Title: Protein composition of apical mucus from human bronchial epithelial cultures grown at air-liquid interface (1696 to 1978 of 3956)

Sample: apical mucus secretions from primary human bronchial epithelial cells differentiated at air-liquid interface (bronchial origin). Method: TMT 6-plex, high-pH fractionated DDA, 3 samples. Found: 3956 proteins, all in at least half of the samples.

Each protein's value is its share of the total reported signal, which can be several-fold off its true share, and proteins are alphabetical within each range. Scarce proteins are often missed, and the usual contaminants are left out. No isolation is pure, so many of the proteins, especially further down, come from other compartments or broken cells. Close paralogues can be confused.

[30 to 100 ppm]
- Active breakpoint cluster region-related protein (ABR) — usual location: cell projection and dendritic spine
- Double-stranded RNA-specific adenosine deaminase (ADAR) — usual location: cytoplasm and nucleus
- Arfaptin-1 (ARFIP1) — usual location: Golgi
- ATP synthase F(1) complex subunit epsilon, mitochondrial (ATP5F1E) — usual location: mitochondrion
- V-type proton ATPase subunit S1 (ATP6AP1) — usual location: endoplasmic reticulum and cytoplasmic vesicle
- eIF5-mimic protein 1 (BZW2) — usual location: cytoplasm
- VWFA and cache domain-containing protein 1 (CACHD1) — usual location: membrane
- Calcium/calmodulin-dependent protein kinase type 1D (CAMK1D) — usual location: cytoplasm and nucleus
- CCN family member 1 (CCN1) — usual location: secreted
- Cocaine esterase (CES2) — usual location: endoplasmic reticulum
- Carboxypeptidase Q (CPQ) — usual location: endoplasmic reticulum and Golgi
- C-X-C motif chemokine 5 (CXCL5) — usual location: secreted
- Eukaryotic translation initiation factor 4 gamma 2 (EIF4G2)
- Eukaryotic translation initiation factor 5B (EIF5B) — usual location: cytoplasm
- Epidermal growth factor receptor substrate 15-like 1 (EPS15L1) — usual location: cell membrane and nucleus
- Endoplasmic reticulum-Golgi intermediate compartment protein 1 (ERGIC1) — usual location: endoplasmic reticulum and Golgi
- Iduronate 2-sulfatase (IDS) — usual location: lysosome
- Mitogen-activated protein kinase kinase kinase 4 (MAP3K4) — usual location: cytoplasm and perinuclear region
- Microtubule-associated protein RP/EB family member 1 (MAPRE1) — usual location: cytoplasm and cytoskeleton
- Metastasis-associated protein MTA2 (MTA2) — usual location: nucleus
- Neogenin (NEO1) — usual location: cell membrane
- Nardilysin (NRDC) — usual location: mitochondrion and cell projection
- Sterol-4-alpha-carboxylate 3-dehydrogenase, decarboxylating (NSDHL) — usual location: endoplasmic reticulum and lipid droplet
- Pyruvate carboxylase, mitochondrial (PC) — usual location: mitochondrion
- Polyamine-modulated factor 1-binding protein 1 (PMFBP1) — usual location: cell projection and cilium
- Serine/threonine-protein phosphatase 6 catalytic subunit (PPP6C) — usual location: mitochondrion and cytoplasm
- 5'-AMP-activated protein kinase subunit gamma-1 (PRKAG1)
- Rho-associated protein kinase 1 (ROCK1) — usual location: cytoplasm and cytoskeleton
- Large ribosomal subunit protein eL42 (RPL36A) — usual location: cytoplasm
- Reticulon-4 (RTN4) — usual location: endoplasmic reticulum and cell membrane
- Signal peptidase complex subunit 2 (SPCS2) — usual location: endoplasmic reticulum
- STE20/SPS1-related proline-alanine-rich protein kinase (STK39) — usual location: cytoplasm and nucleus
- Synaptotagmin-like protein 1 (SYTL1) — usual location: cell membrane
- Transmembrane protease serine 4 (TMPRSS4) — usual location: cell membrane and secreted
- TRIO and F-actin-binding protein (TRIOBP) — usual location: nucleus and cytoplasm
- Protein tweety homolog 3 (TTYH3) — usual location: cell membrane
- Prefoldin subunit 3 (VBP1) — usual location: cytoplasm and nucleus

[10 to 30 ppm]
- ATP-binding cassette sub-family A member 13 (ABCA13) — usual location: cytoplasmic vesicle membrane
- 3-ketoacyl-CoA thiolase, mitochondrial (ACAA2) — usual location: mitochondrion
- Acetyl-CoA acetyltransferase, mitochondrial (ACAT1) — usual location: mitochondrion
- Angiotensin-converting enzyme 2 (ACE2) — usual location: secreted and cell membrane
- Acyl-coenzyme A thioesterase 9, mitochondrial (ACOT9) — usual location: mitochondrion
- Medium-chain acyl-CoA ligase ACSF2, mitochondrial (ACSF2) — usual location: mitochondrion
- Fatty acid CoA ligase Acsl3 (ACSL3) — usual location: mitochondrion and peroxisome
- Actin-related protein 10 (ACTR10) — usual location: cytoplasm and cytoskeleton
- Axin interactor, dorsalization-associated protein (AIDA)
- Aminoacyl tRNA synthase complex-interacting multifunctional protein 2 (AIMP2) — usual location: cytoplasm and cytosol
- Aldehyde dehydrogenase family 3 member A2 (ALDH3A2) — usual location: microsome membrane and endoplasmic reticulum
- Ankyrin repeat domain-containing protein 13A (ANKRD13A) — usual location: cell membrane and late endosome
- AP-1 complex subunit gamma-like 2 (AP1G2) — usual location: Golgi and cytoplasmic vesicle membrane
- Aquaporin-5 (AQP5) — usual location: apical cell membrane and cell membrane
- Rho GTPase-activating protein 27 (ARHGAP27) — usual location: cytoplasm and membrane
- PRA1 family protein 3 (ARL6IP5) — usual location: endoplasmic reticulum and cell membrane
- Argininosuccinate lyase (ASL)
- Beta-1,4-glucuronyltransferase 1 (B4GAT1) — usual location: Golgi
- BRISC and BRCA1-A complex member 1 (BABAM1) — usual location: cytoplasm and nucleus
- BAG family molecular chaperone regulator 3 (BAG3) — usual location: nucleus and cytoplasm
- Bcl-2-associated transcription factor 1 (BCLAF1) — usual location: cytoplasm and nucleus
- Breakpoint cluster region protein (BCR) — usual location: postsynaptic density and cell projection
- Golgi-resident adenosine 3',5'-bisphosphate 3'-phosphatase (BPNT2) — usual location: Golgi
- UPF0764 protein C16orf89 (C16orf89) — usual location: secreted
- C1GALT1-specific chaperone 1 (C1GALT1C1) — usual location: membrane
- Caveolae-associated protein 1 (CAVIN1) — usual location: membrane and caveola
- CD151 antigen (CD151) — usual location: cell membrane
- CUB domain-containing protein 1 (CDCP1) — usual location: cell membrane and secreted
- Cadherin-2 (CDH2) — usual location: cell membrane and sarcolemma
- Cell adhesion molecule CEACAM7 (CEACAM7) — usual location: cell membrane and apical cell membrane
- Calcineurin B homologous protein 1 (CHP1) — usual location: nucleus and cytoplasm
- Carbohydrate sulfotransferase 9 (CHST9) — usual location: Golgi and secreted
- CBY1-interacting BAR domain-containing protein 2 (CIBAR2) — usual location: cytoplasm and cytoskeleton
- CDGSH iron-sulfur domain-containing protein 1 (CISD1) — usual location: mitochondrion
- Claudin-4 (CLDN4) — usual location: cell junction and tight junction
- Metal transporter CNNM3 (CNNM3) — usual location: cell membrane
- Collagen alpha-1(XVIII) chain (COL18A1) — usual location: secreted and extracellular space
- Cartilage oligomeric matrix protein (COMP) — usual location: secreted and extracellular space
- COP9 signalosome complex subunit 2 (COPS2) — usual location: cytoplasm and nucleus
- COP9 signalosome complex subunit 3 (COPS3) — usual location: cytoplasm and nucleus
- Coronin-7 (CORO7) — usual location: Golgi and cytoplasmic vesicle
- Copine-1 (CPNE1) — usual location: nucleus and cytoplasm
- Crk-like protein (CRKL)
- Macrophage colony-stimulating factor 1 (CSF1) — usual location: cell membrane and secreted
- CTP synthase 1 (CTPS1) — usual location: cytoplasm and cytosol
- Cullin-4A (CUL4A)
- Cullin-4B (CUL4B) — usual location: cytoplasm and nucleus
- Fractalkine (CX3CL1) — usual location: cell membrane and secreted
- CXXC motif containing zinc binding protein (CZIB)
- Lipoamide acyltransferase component of branched-chain alpha-keto acid dehydrogenase complex, mitochondrial (DBT) — usual location: mitochondrion
- Discoidin, CUB and LCCL domain-containing protein 2 (DCBLD2) — usual location: membrane
- Dynactin subunit 3 (DCTN3) — usual location: cytoplasm and cytoskeleton
- DCN1-like protein 1 (DCUN1D1) — usual location: nucleus and cytoplasm
- Probable ATP-dependent RNA helicase DDX46 (DDX46) — usual location: nucleus and cajal body
- Density-regulated protein (DENR) — usual location: cytoplasm
- Diacylglycerol kinase alpha (DGKA) — usual location: cytoplasm and cytosol
- Diablo IAP-binding mitochondrial protein (DIABLO) — usual location: mitochondrion and cytoplasm
- Disco-interacting protein 2 homolog A (DIP2A) — usual location: cell membrane and mitochondrion
- H/ACA ribonucleoprotein complex subunit DKC1 (DKC1) — usual location: nucleus and nucleolus
- Disks large-associated protein 4 (DLGAP4) — usual location: membrane
- Aspartyl aminopeptidase (DNPEP) — usual location: cytoplasm
- 5-hydroxymethyl-dUMP N-hydrolase (DNPH1) — usual location: cytoplasm and nucleus
- Dipeptidyl peptidase 9 (DPP9) — usual location: cytoplasm and cytosol
- Dihydropyrimidinase-related protein 2 (DPYSL2) — usual location: cytoplasm and cytosol
- Dihydropyrimidinase-related protein 3 (DPYSL3) — usual location: cytoplasm and cell projection
- Desmoglein-3 (DSG3) — usual location: cell membrane and cell junction
- Dual specificity protein phosphatase 23 (DUSP23) — usual location: cytoplasm and cytosol
- Cytoplasmic dynein 1 light intermediate chain 1 (DYNC1LI1) — usual location: cytoplasm and chromosome
- Ethylmalonyl-CoA decarboxylase (ECHDC1) — usual location: cytoplasm and cytosol
- Epidermal growth factor receptor (EGFR) — usual location: cell membrane and endoplasmic reticulum
- Eukaryotic translation initiation factor 1A, Y-chromosomal (EIF1AY) — usual location: cytoplasm
- Eukaryotic translation initiation factor 3 subunit G (EIF3G) — usual location: cytoplasm and nucleus
- Eukaryotic translation initiation factor 3 subunit I (EIF3I) — usual location: cytoplasm
- Eukaryotic translation initiation factor 4E (EIF4E) — usual location: cytoplasm and p-body
- Eukaryotic translation initiation factor 4 gamma 3 (EIF4G3)
- Eukaryotic translation initiation factor 5 (EIF5) — usual location: cytoplasm
- ER membrane protein complex subunit 1 (EMC1) — usual location: endoplasmic reticulum
- Epithelial cell adhesion molecule (EPCAM) — usual location: lateral cell membrane and cell junction
- Enhancer of rudimentary homolog (ERH) — usual location: nucleus
- Endoplasmic reticulum metallopeptidase 1 (ERMP1) — usual location: endoplasmic reticulum
- RNA-binding protein EWS (EWSR1) — usual location: nucleus and cytoplasm
- Exocyst complex component 1 (EXOC1) — usual location: midbody and midbody ring
- Exocyst complex component 5 (EXOC5) — usual location: cytoplasm and midbody
- Exocyst complex component 7 (EXOC7) — usual location: cytoplasm and cytosol
- Protein NOXP20 (FAM114A1) — usual location: cytoplasm
- Protein FAM3D (FAM3D) — usual location: secreted
- Extracellular matrix organizing protein FRAS1 (FRAS1) — usual location: cell membrane
- Far upstream element-binding protein 3 (FUBP3) — usual location: nucleus
- RNA-binding protein FUS (FUS) — usual location: nucleus
- RNA-binding protein FXR1 (FXR1) — usual location: cytoplasm and cytoplasmic ribonucleoprotein granule
- Galactokinase (GALK1)
- GTPase-activating protein and VPS9 domain-containing protein 1 (GAPVD1) — usual location: membrane and endosome
- Beta-1,3-galactosyl-O-glycosyl-glycoprotein beta-1,6-N-acetylglucosaminyltransferase (GCNT1) — usual location: Golgi
- N-acetyllactosaminide beta-1,6-N-acetylglucosaminyl-transferase (GCNT2) — usual location: Golgi
- Glycosyltransferase 8 domain-containing protein 1 (GLT8D1) — usual location: membrane
- Golgin subfamily A member 3 (GOLGA3) — usual location: cytoplasm and Golgi
- Glycogen synthase kinase-3 alpha (GSK3A)
- General transcription factor II-I (GTF2I) — usual location: cytoplasm and nucleus
- PTB domain-containing engulfment adapter protein 1 (GULP1) — usual location: cytoplasm
- Histone H1.10 (H1-10) — usual location: nucleus and chromosome
- Hepatoma-derived growth factor-related protein 2 (HDGFL2) — usual location: nucleus and cytoplasm
- Heme-binding protein 1 (HEBP1) — usual location: cytoplasm
- HLA class II histocompatibility antigen, DM beta chain (HLA-DMB) — usual location: late endosome membrane and lysosome
- Homer protein homolog 1 (HOMER1) — usual location: cytoplasm and postsynaptic density
- 3-hydroxyacyl-CoA dehydrogenase type-2 (HSD17B10) — usual location: mitochondrion
- Isopentenyl-diphosphate Delta-isomerase 1 (IDI1) — usual location: peroxisome
- Indoleamine 2,3-dioxygenase 1 (IDO1) — usual location: cytoplasm and cytosol
- Immunoglobulin superfamily member 8 (IGSF8) — usual location: cell membrane
- Inositol polyphosphate 4-phosphatase type II (INPP4B)
- Inositol polyphosphate-5-phosphatase A (INPP5A) — usual location: cell membrane and cell projection
- Inositol-3-phosphate synthase 1 (ISYNA1) — usual location: cytoplasm
- Inosine triphosphate pyrophosphatase (ITPA) — usual location: cytoplasm
- Inositol 1,4,5-trisphosphate-gated calcium channel ITPR3 (ITPR3) — usual location: endoplasmic reticulum and cytoplasmic vesicle
- Importin subunit alpha-3 (KPNA4) — usual location: cytoplasm and nucleus
- Mitochondrial proton/calcium exchanger protein (LETM1) — usual location: mitochondrion
- Serpin domain-containing protein (LOC784932)
- Alpha-2-macroglobulin receptor-associated protein (LRPAP1) — usual location: rough endoplasmic reticulum lumen and endoplasmic reticulum
- Leucine-rich repeat-containing protein 47 (LRRC47)
- Leucine-rich repeat-containing protein 57 (LRRC57) — usual location: membrane
- U6 snRNA-associated Sm-like protein LSm6 (LSM6) — usual location: cytoplasm and nucleus
- Lysozyme C (LYZ) — usual location: secreted
- Leucine zipper transcription factor-like protein 1 (LZTFL1) — usual location: cytoplasm
- Microtubule-associated protein 1S (MAP1S) — usual location: nucleus and cytoplasm
- Methionine adenosyltransferase 2 subunit beta (MAT2B)
- Myoglobin (MB) — usual location: cytoplasm and sarcoplasm
- Methylcrotonoyl-CoA carboxylase beta chain, mitochondrial (MCCC2) — usual location: mitochondrion
- Multiple epidermal growth factor-like domains protein 8 (MEGF8) — usual location: membrane
- MHC class I polypeptide-related sequence A (MICA) — usual location: cell membrane and cytoplasm
- Misshapen-like kinase 1 (MINK1) — usual location: cytoplasm and postsynaptic density
- Matrix metalloproteinase-15 (MMP15) — usual location: membrane
- MAGUK p55 subfamily member 7 (MPP7) — usual location: membrane and lateral cell membrane
- 3-mercaptopyruvate sulfurtransferase (MPST) — usual location: cytoplasm and mitochondrion
- Macrophage-stimulating protein receptor (MST1R) — usual location: membrane
- Mucin-20 (MUC20) — usual location: secreted and apical cell membrane
- Multivesicular body subunit 12A (MVB12A) — usual location: cytoplasm and nucleus
- Diphosphomevalonate decarboxylase (MVD) — usual location: cytoplasm
- Unconventional myosin-Va (MYO5A)
- Nucleosome assembly protein 1-like 4 (NAP1L4) — usual location: nucleus and cytoplasm
- Nuclear autoantigenic sperm protein (NASP) — usual location: cytoplasm and nucleus
- SH2/SH3 adapter protein NCK1 (NCK1) — usual location: cytoplasm and endoplasmic reticulum
- BOS complex subunit NCLN (NCLN) — usual location: endoplasmic reticulum
- NADH dehydrogenase [ubiquinone] iron-sulfur protein 3, mitochondrial (NDUFS3) — usual location: mitochondrion
- NADH dehydrogenase [ubiquinone] flavoprotein 1, mitochondrial (NDUFV1) — usual location: mitochondrion
- Nuclear factor NF-kappa-B p100 subunit (NFKB2) — usual location: nucleus and cytoplasm
- NHS-like protein 3 (NHSL3)
- Glycylpeptide N-tetradecanoyltransferase 1 (NMT1) — usual location: cytoplasm and cytosol
- Nucleolar protein 58 (NOP58) — usual location: nucleus and nucleolus
- Neuronal pentraxin-2 (NPTX2) — usual location: secreted
- RNA cytosine C(5)-methyltransferase NSUN2 (NSUN2) — usual location: nucleus and nucleolus
- ADP-ribose pyrophosphatase, mitochondrial (NUDT9) — usual location: mitochondrion
- 2'-5'-oligoadenylate synthase 2 (OAS2) — usual location: cytoplasm and perinuclear region
- Ornithine aminotransferase, mitochondrial (OAT) — usual location: mitochondrion
- OCIA domain-containing protein 2 (OCIAD2) — usual location: endosome and mitochondrion
- Dynamin-like GTPase OPA1, mitochondrial (OPA1) — usual location: mitochondrion
- 5-oxoprolinase (OPLAH) — usual location: cytoplasm and cytosol
- Oncostatin-M-specific receptor subunit beta (OSMR) — usual location: membrane
- Serine/threonine-protein kinase PAK 1 (PAK1) — usual location: cytoplasm and cell junction
- Protein PBDC1 (PBDC1)
- Pterin-4-alpha-carbinolamine dehydratase (PCBD1) — usual location: cytoplasm and nucleus
- Protocadherin gamma-C3 (PCDHGC3) — usual location: cell membrane
- Pyridoxal-dependent decarboxylase domain-containing protein 1 (PDXDC1)
- Phosphatidylinositol 4-kinase type 2-alpha (PI4K2A) — usual location: Golgi and membrane raft
- Pirin (PIR) — usual location: nucleus and cytoplasm
- Lysosomal phospholipase A and acyltransferase (PLA2G15) — usual location: lysosome and secreted
- 1-phosphatidylinositol 4,5-bisphosphate phosphodiesterase delta-3 (PLCD3) — usual location: membrane and cytoplasm
- Pyridoxal phosphate homeostasis protein (PLPBP)
- Plexin-A1 (PLXNA1) — usual location: cell membrane
- Protein phosphatase 1B (PPM1B) — usual location: cytoplasm and cytosol
- Protein phosphatase 1G (PPM1G) — usual location: cytoplasm and membrane
- Protein arginine N-methyltransferase 5 (PRMT5) — usual location: cytoplasm and nucleus
- Ribose-phosphate pyrophosphokinase 1 (PRPS1)
- Ribose-phosphate pyrophosphokinase 2 (PRPS2)
- 26S proteasome non-ATPase regulatory subunit 9 (PSMD9)
- Receptor-type tyrosine-protein phosphatase beta (PTPRB) — usual location: membrane
- Pituitary tumor-transforming gene 1 protein-interacting protein (PTTG1IP) — usual location: membrane and cytoplasm
- Paxillin (PXN) — usual location: cytoplasm and cytoskeleton
- Rab11 family-interacting protein 1 (RAB11FIP1) — usual location: recycling endosome and cytoplasmic vesicle
- Rab3 GTPase-activating protein non-catalytic subunit (RAB3GAP2) — usual location: cytoplasm and endoplasmic reticulum
- Ras-related protein Rab-9A (RAB9A) — usual location: cell membrane and endoplasmic reticulum
- Ral GTPase-activating protein subunit beta (RALGAPB)
- RNA-binding protein Raly (RALY) — usual location: nucleus
- E3 SUMO-protein ligase RanBP2 (RANBP2) — usual location: nucleus and nuclear pore complex
- Ran GTPase-activating protein 1 (RANGAP1) — usual location: cytoplasm and nucleus
- Ras-related protein Rap-2a (RAP2A) — usual location: midbody and cell projection
- ATP-dependent DNA helicase Q1 (RECQL) — usual location: nucleus
- Rho family-interacting cell polarization regulator 1 (RIPOR1) — usual location: cytoplasm and Golgi
- Replication protein A 70 kDa DNA-binding subunit (RPA1) — usual location: nucleus and pml body
- Large ribosomal subunit protein eL29 (RPL29) — usual location: cytoplasm
- Large ribosomal subunit protein eL37 (RPL37) — usual location: cytoplasm
- RNA 3'-terminal phosphate cyclase (RTCA) — usual location: nucleus and nucleoplasm
- Scaffold attachment factor B1 (SAFB) — usual location: nucleus
- Scavenger receptor class B member 1 (SCARB1) — usual location: cell membrane and membrane
- Sec1 family domain-containing protein 1 (SCFD1) — usual location: cytoplasm and endoplasmic reticulum
- SEC23-interacting protein (SEC23IP) — usual location: cytoplasmic vesicle and copii-coated vesicle membrane
- Protein transport protein Sec61 subunit alpha isoform 1 (SEC61A1) — usual location: endoplasmic reticulum
- Endopin 2 (SERPINA3-7)
- Seizure 6-like protein 2 (SEZ6L2) — usual location: cell membrane and endoplasmic reticulum
- Splicing factor 3B subunit 2 (SF3B2) — usual location: nucleus
- Splicing factor 3B subunit 4 (SF3B4) — usual location: nucleus
- Nucleotide exchange factor SIL1 (SIL1) — usual location: endoplasmic reticulum
- Natural resistance-associated macrophage protein 2 (SLC11A2) — usual location: early endosome membrane and apical cell membrane
- Monocarboxylate transporter 4 (SLC16A3) — usual location: cell membrane and basolateral cell membrane
- Pendrin (SLC26A4) — usual location: cell membrane and apical cell membrane
- Sodium/hydrogen exchanger 1 (SLC9A1) — usual location: cell membrane and basolateral cell membrane
- Vacuolar-sorting protein SNF8 (SNF8) — usual location: cytoplasm and endosome membrane
- Small nuclear ribonucleoprotein Sm D1 (SNRPD1) — usual location: cytoplasm and cytosol
- Small nuclear ribonucleoprotein Sm D2 (SNRPD2) — usual location: cytoplasm and cytosol
- Sorting nexin-18 (SNX18) — usual location: endomembrane system and endosome membrane
- Sortilin-related receptor (SORL1) — usual location: Golgi and endosome membrane
- C-Jun-amino-terminal kinase-interacting protein 4 (SPAG9) — usual location: cytoplasm and perinuclear region
- SLIT-ROBO Rho GTPase-activating protein 1 (SRGAP1)
- SLIT-ROBO Rho GTPase-activating protein 3 (SRGAP3)
- Signal recognition particle subunit SRP54 (SRP54) — usual location: nucleus and cytoplasm
- Signal recognition particle 9 kDa protein (SRP9) — usual location: cytoplasm
- Serrate RNA effector molecule homolog (SRRT) — usual location: nucleus and nucleoplasm
- START domain-containing protein 10 (STARD10) — usual location: cell projection and cilium
- Stanniocalcin-1 (STC1) — usual location: secreted
- Stomatin-like protein 2, mitochondrial (STOML2) — usual location: cell membrane and mitochondrion
- Steryl-sulfatase (STS) — usual location: cytoplasmic vesicle and secretory vesicle
- Small ubiquitin-related modifier 1 (SUMO1) — usual location: nucleus and cytoplasm
- FACT complex subunit SPT16 (SUPT16H) — usual location: nucleus and chromosome
- TATA-binding protein-associated factor 2N (TAF15) — usual location: nucleus and cytoplasm
- TAR DNA-binding protein 43 (TARDBP) — usual location: nucleus and cytoplasm
- V-type proton ATPase 116 kDa subunit a 3 (TCIRG1) — usual location: membrane
- Treacle protein (TCOF1) — usual location: nucleus and nucleolus
- Toll-like receptor 5 (TLR5) — usual location: cell membrane
- Transmembrane 9 superfamily member 3 (TM9SF3) — usual location: membrane
- Thiopurine S-methyltransferase (TPMT) — usual location: cytoplasm
- Translocating chain-associated membrane protein 1 (TRAM1) — usual location: endoplasmic reticulum
- E3 ubiquitin/ISG15 ligase TRIM25 (TRIM25) — usual location: cytoplasm and stress granule
- Tetraspanin-3 (TSPAN3) — usual location: membrane
- Tetratricopeptide repeat protein 9A (TTC9)
- Thioredoxin-like protein 1 (TXNL1) — usual location: cytoplasm and nucleus
- Thioredoxin reductase 2, mitochondrial (TXNRD2) — usual location: mitochondrion
- Non-receptor tyrosine-protein kinase TYK2 (TYK2)
- Splicing factor U2AF 65 kDa subunit (U2AF2) — usual location: nucleus
- NEDD8-activating enzyme E1 catalytic subunit (UBA3)
- Ubiquitin-like modifier-activating enzyme 7 (UBA7) — usual location: cytoplasm and nucleus
- Ubiquitin domain-containing protein 1 (UBTD1)
- UBX domain-containing protein 1 (UBXN1) — usual location: cytoplasm
- Uroplakin-1b (UPK1B) — usual location: membrane
- Vesicle-associated membrane protein 8 (VAMP8) — usual location: lysosome and early endosome membrane
- von Willebrand factor A domain-containing protein 1 (VWA1) — usual location: secreted and extracellular space
- WW domain-binding protein 2 (WBP2) — usual location: cytoplasm and nucleus
- WD repeat-containing protein 44 (WDR44) — usual location: cytoplasm and cytosol
- WD repeat-containing protein 82 (WDR82) — usual location: nucleus and chromosome